## PLEKHA8 (Pleckstrin homology domain-containing family A member 8) in Homo sapiens

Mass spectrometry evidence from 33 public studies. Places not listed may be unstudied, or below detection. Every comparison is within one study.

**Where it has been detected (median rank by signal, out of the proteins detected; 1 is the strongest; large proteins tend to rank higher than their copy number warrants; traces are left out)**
* H1688 cells; rank 1100 of 2200 (1 study)
* iPSC-derived dopaminergic neurons; rank 2700 of 8800 (1 study)
* umbilical vein endothelial cells; rank 3000 of 6500 (1 study)
* PANC-1 cells; rank 4100 of 8600 (1 study)
* iPSC-derived neurons; rank 4200 of 8200 (2 studies, 3600 to 4900)
* induced neurons; rank 5000 of 8700 (2 studies, 4900 to 5100)
* Ramos cells; rank 4500 of 6800 (1 study)
* iPSC-derived endothelial cells; rank 4500 of 6700 (1 study)
* Jurkat cells; rank 4900 of 7700 (1 study)
* PC-3 cells; rank 5300 of 9000 (1 study)
* HEK293 cells; rank 5400 of 9000 (2 studies, 4600 to 6300)
* iPSC-derived neural cells; rank 5300 of 8300 (1 study)
* induced pluripotent stem cells; rank 5200 of 7700 (2 studies, 4900 to 5400)
* foreskin fibroblasts; rank 5600 of 9000 (1 study)
* embryonic stem cells; rank 5800 of 9300 (2 studies, 5400 to 6100)
* lentoid bodies; rank 5700 of 8700 (1 study)
* SH-SY5Y cells; rank 6100 of 9400 (2 studies, 5600 to 6500)
* embryoid bodies; rank 6200 of 9000 (1 study)
* Huh7 cells; rank 7000 of 11000 (1 study)
* prostate cancer cells; rank 6600 of 9600 (1 study)
* SK-MEL-28 cells; rank 7600 of 11000 (1 study)

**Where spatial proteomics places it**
* golgi apparatus; HEK293 cells
* cytosol (UniProt gives Golgi and membrane); SGBS preadipocytes

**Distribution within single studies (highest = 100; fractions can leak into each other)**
* HCC1187 cells 100, SK-BR-3 cells 89, HCC1954 cells 70, BT-549 cells 70, down to MCF7 cells 49
* MDA-MB-157 cells 100, CAL-51 cells 72, HCC1419 cells 68, BT-20 cells 62, down to HCC1143 cells 38
* MOLT-13 cells 100, COG-LL-332h cells 91, PF-382 cells 75, ALL-SIL cells 74, down to REH cells 18

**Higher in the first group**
* 22Rv1 prostate cancer cells vs benign RWPE-1 cells, both in MEM — human 22Rv1 prostate cancer cells vs human RWPE-1 benign prostate epithelial cells — quantified only in 22Rv1 (n=3)
* FBL knockdown vs scrambled control, 96 h — cultured human cells — 1.4× (n=3)
* embryoid body differentiation vs undifferentiated stem cells — embryoid bodies differentiated from human HS980 embryonic stem cells vs human HS980 embryonic stem cells — 1.5× (n=3)
* Ngn2-induced neurons (18 days) vs hiPSCs — human hiPSC-derived Ngn2-induced neurons vs human hiPSCs — 3.8× (n=2)
* day 4 vs day 0 of neuronal differentiation — H9 human embryonic stem cells differentiating into induced neurons by NGN2 induction — 1.5× (n=2)
* day 6 vs day 0 of neuronal differentiation — H9 human embryonic stem cells differentiating into induced neurons by NGN2 induction — 1.5× (n=2)
* day 8 vs day 0 of neuronal differentiation — H9 human embryonic stem cells differentiating into induced neurons by NGN2 induction — 1.4× (n=2)
* day 12 vs day 0 of neuronal differentiation — H9 human embryonic stem cells differentiating into induced neurons by NGN2 induction — 1.4× (n=2)
* day 7 of neuronal induction vs undifferentiated iPSCs — human iPSC-derived cells carrying doxycycline-inducible NGN2, cultured feeder-free — 1.9× (n=3)
* day 14 of neuronal induction vs undifferentiated iPSCs — human iPSC-derived cells carrying doxycycline-inducible NGN2, cultured feeder-free — 1.7× (n=3)
* day 7 of neuronal differentiation vs undifferentiated iPSCs — human KOLF2.1J iPSCs differentiated into neurons in culture — 1.6× (n=5)
* day 10 of neuronal differentiation vs undifferentiated iPSCs — human KOLF2.1J iPSCs differentiated into neurons in culture — 1.7× (n=5)
* day 21 of neuronal differentiation vs undifferentiated iPSCs — human KOLF2.1J iPSCs differentiated into neurons in culture — 1.6× (n=5)
* day 28 of neuronal differentiation vs undifferentiated iPSCs — human KOLF2.1J iPSCs differentiated into neurons in culture — 2.1× (n=5)
* PC3 prostate cancer cells vs benign RWPE-1 cells, both in MEM — human PC3 prostate cancer cells vs human RWPE-1 benign prostate epithelial cells — quantified only in PC3 (n=3)

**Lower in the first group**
* COX6B1 knockout vs wild type — human HEK293 cells — quantified only in Wild type (n=3)
* doxycycline-induced SPG7 E409Q vs uninduced (DMSO) — human HEK cells with inducible His-tagged SPG7 — 1.7× (n=5)
* doxycycline-induced CDS2 knockout vs DMSO vehicle — human MP41 uveal melanoma cells expressing Cas9 with a doxycycline-inducible CDS2 sgRNA — 1.3× (n=3)
* doxycycline-induced CDS2 knockout vs DMSO vehicle — human OMM2.5 uveal melanoma cells expressing Cas9 with a doxycycline-inducible CDS2 sgRNA — 1.5× (n=3)
* day 59 duct-like organoids vs day 13 pancreatic progenitors — pancreatic cells differentiated in vitro from human embryonic stem cell line HUES8 — 1.8× (n=3)
* compound T (48 h) vs DMSO — human PC3 cells — 1.7× (n=3)

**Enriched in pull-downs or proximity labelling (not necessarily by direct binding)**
* Kir2.1 Δ314-315 mutant BioID vs transmembrane control BioID — BirA*-FLAG bait BioID streptavidin pull-downs from human Flp-In T-REx 293 cells — quantified only in Kir2.1 mutant (n=3)

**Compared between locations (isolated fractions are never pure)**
* nucleus vs cytosol — human neural stem cells — 1.7× lower (n=4)